**Cell-surface proteome changes in human fibroblasts infected with cytomegalovirus lacking UL148**

Telomerase-immortalized human foreskin fibroblasts were infected for 72 h with HCMV Merlin lacking the viral gene UL148 or with the wild-type virus. UL148 is an ER-resident viral glycoprotein that retains the sheddase ADAM17 inside the cell and also lowers surface CD58, a ligand for the NK and T cell receptor CD2. Surface glycoproteins were biotinylated and captured before analysis.

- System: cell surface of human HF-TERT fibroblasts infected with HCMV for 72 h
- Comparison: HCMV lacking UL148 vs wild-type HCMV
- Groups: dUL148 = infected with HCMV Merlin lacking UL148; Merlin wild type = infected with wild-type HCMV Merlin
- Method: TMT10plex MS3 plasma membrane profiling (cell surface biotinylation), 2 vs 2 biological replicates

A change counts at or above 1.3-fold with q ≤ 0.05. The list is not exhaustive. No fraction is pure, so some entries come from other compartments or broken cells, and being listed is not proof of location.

Of 1715 proteins tested, 14 were higher and 7 lower in “dUL148” than in “Merlin wild type”.

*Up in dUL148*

| Symbol | Accession | Name | Matched species | Factor | q |
| --- | --- | --- | --- | --- | --- |
| CD58 | P19256 | Lymphocyte function-associated antigen 3 | Homo sapiens | 4× | 0.0002 |
| SLC6A8 | P48029 | Sodium- and chloride-dependent creatine transporter 1 | Homo sapiens | 3.2× | 0.001 |
| LRRC8E | Q6NSJ5 | Volume-regulated anion channel subunit LRRC8E | Homo sapiens | 2.6× | 0.001 |
| ADM | P35318 | Pro-adrenomedullin | Homo sapiens | 2.4× | 0.002 |
| TPST2 | O60704 | Protein-tyrosine sulfotransferase 2 | Homo sapiens | 2.4× | 0.006 |
| UL132 | F5HGU6 | Envelope glycoprotein UL132 | Human cytomegalovirus | 2.1× | 0.008 |
| DISP1 | Q96F81 | Protein dispatched homolog 1 | Homo sapiens | 2.1× | 0.004 |
| CANX | P27824 | Calnexin | Homo sapiens | 2× | 0.005 |
| ADAM17 | P78536 | Disintegrin and metalloproteinase domain-containing protein 17 | Homo sapiens | 2× | 0.01 |
| UL5 | Q6SWC5 | Protein UL5 | Human cytomegalovirus | 1.9× | 0.01 |
| FAM3C | Q92520 | Protein FAM3C | Homo sapiens | 1.7× | 0.03 |
| CDIPT | O14735 | CDP-diacylglycerol--inositol 3-phosphatidyltransferase | Homo sapiens | 1.7× | 0.03 |
| BPNT2 | Q9NX62 | Golgi-resident adenosine 3',5'-bisphosphate 3'-phosphatase | Homo sapiens | 1.7× | 0.04 |
| SLC6A6 | P31641 | Sodium- and chloride-dependent taurine transporter | Homo sapiens | 1.7× | 0.04 |

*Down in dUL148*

| Gene name | Protein id | Protein name | Matched species | Factor | q |
| --- | --- | --- | --- | --- | --- |
| UL148 | F5H8Q3 | Membrane protein UL148 | Human cytomegalovirus | 23× | 2e-06 |
| UL33 | Q6SW98 | G-protein coupled receptor homolog UL33 | Human cytomegalovirus | 3.9× | 0.0002 |
| UL139 | Q6SW14 | Membrane glycoprotein UL139 | Human cytomegalovirus | 2.3× | 0.02 |
| TNFRSF1B | P20333 | Tumor necrosis factor receptor superfamily member 1B | Homo sapiens | 2.3× | 0.002 |
| NRG1 | Q02297 | Pro-neuregulin-1, membrane-bound isoform | Homo sapiens | 2.2× | 0.002 |
| RL10 | F5HI32 | Protein IRL10 | Human cytomegalovirus | 2.1× | 0.02 |
| AMIGO2 | Q86SJ2 | Amphoterin-induced protein 2 | Homo sapiens | 1.8× | 0.04 |

CD58 shows the largest rise, consistent with its known control by UL148. ADAM17 climbs at the surface, and the ADAM17 substrates TNFR2 and neuregulin-1 fall. UL148 itself drops sharply as the deleted gene, confirming the identity of the mutant.